Title: Rabankyrin-5 (Ankfy1) in Rattus norvegicus

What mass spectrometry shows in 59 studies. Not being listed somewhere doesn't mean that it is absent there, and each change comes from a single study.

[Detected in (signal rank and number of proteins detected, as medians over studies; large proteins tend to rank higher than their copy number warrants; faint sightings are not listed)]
- neurointermediate lobe of pituitary | no. 570 of 7400 (2 studies)
- Sertoli cells | no. 970 of 4400 (1 study)
- astrocytes | no. 1000 of 3700 (1 study)
- INS-1 cells | no. 1200 of 5000 (1 study)
- PC12 cells | no. 1100 of 3700 (2 studies, 940 to 1200)
- spermatids | no. 1200 of 4200 (1 study)
- spermatocytes | no. 1300 of 4300 (1 study)
- NR8383 cells | no. 1500 of 6000 (1 study)
- frontal cortex | no. 1500 of 5800 (2 studies, 1400 to 1600)
- nucleus accumbens | no. 1600 of 5900 (2 studies, 1100 to 2000)
- cultured neuronal cells | no. 1600 of 6300 (1 study)
- INS-1E cells | no. 1700 of 6300 (2 studies, 1700 to 1800)
- cortical neurons | no. 1300 of 3300 (2 studies, 1100 to 1400)
- R28 cells | no. 1500 of 4200 (1 study)
- trigeminal ganglion | no. 1700 of 4800 (1 study)
- lung | no. 2200 of 7600 (2 studies, 1600 to 2700)
- cardiomyocytes | no. 1700 of 4200 (2 studies, 1600 to 1700)
- left atrium | no. 1900 of 5600 (1 study)
- right atrium | no. 2000 of 5700 (1 study)
- primitive heart tube | no. 2200 of 7100 (1 study)
- heart primordium | no. 2300 of 7200 (1 study)
- hippocampus | no. 1900 of 4800 (7 studies, 1200 to 2900)
- medial amygdala | no. 1900 of 4500 (1 study)
- cardiomyocyte-neuron co-culture | no. 1400 of 2500 (1 study)
- brain | no. 2300 of 6100 (2 studies, 2200 to 2300)
- oligodendrocyte precursor cells | no. 1700 of 3400 (1 study)
- ovary | no. 1500 of 2400 (1 study)
- prostate | no. 1900 of 3900 (1 study)
- kidney | no. 2600 of 7300 (3 studies, 2400 to 2600)
- heart | no. 2300 of 5500 (2 studies, 1600 to 3000)
- spinal cord | no. 2600 of 6700 (2 studies, 2100 to 3000)
- left ventricle | no. 2400 of 5400 (1 study)
- right ventricle | no. 2400 of 5300 (1 study)
- liver | no. 2000 of 3700 (7 studies, 870 to 3100)
- medial prefrontal cortex | no. 2300 of 4500 (1 study)
- kidney tubules | no. 2700 of 5900 (1 study)
- glomerulus | no. 2800 of 6200 (1 study)
- cardiac fibroblasts | no. 1900 of 2800 (1 study)
- cerebral cortex | no. 2400 of 3900 (1 study)
- neocortex | no. 2200 of 3300 (1 study)
- thymus | no. 2500 of 3800 (1 study)
- RCS cells | no. 2300 of 3400 (1 study)
- cerebellum molecular layer | no. 2900 of 5100 (1 study)
- cerebellar white matter | no. 2900 of 4900 (1 study)
- submandibular gland | no. 2800 of 4700 (1 study)
- heart left ventricle | no. 2700 of 3900 (1 study)
- bone marrow mesenchymal stromal cells | no. 3900 of 7300 (1 study)

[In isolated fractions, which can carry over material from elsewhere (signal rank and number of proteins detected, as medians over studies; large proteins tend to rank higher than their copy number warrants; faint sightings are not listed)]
- INS-1E cells, cytoplasm | no. 720 of 6800 (1 study)
- L6 myoblasts, membranes | no. 1200 of 6200 (1 study)
- frontal cortex, synaptosomes | no. 1700 of 6700 (1 study)

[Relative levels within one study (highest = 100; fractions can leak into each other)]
- fractions of INS-1E cells: cytoplasm 100, whole 24, membranes 2, nucleus 2

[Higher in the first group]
- membrane-enriched fraction of rat L6 myoblast cell line differentiated into myotubes | 7-day myotubes vs undifferentiated myoblasts | 1.3-fold (n=3)

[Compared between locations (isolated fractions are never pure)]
- Rattus norvegicus INS-1E cells | cytoplasm vs total lysate | 3-fold higher (n=3)
- Rattus norvegicus INS-1E cells | membrane fraction vs total lysate | 14-fold lower (n=3)
- Rattus norvegicus INS-1E cells | nucleus vs total lysate | 13-fold lower (n=3)
- Rattus norvegicus | leg muscle vs kidney | 2.9-fold lower (n=4)
- Rattus norvegicus | testis vs kidney | 2.7-fold lower (n=4)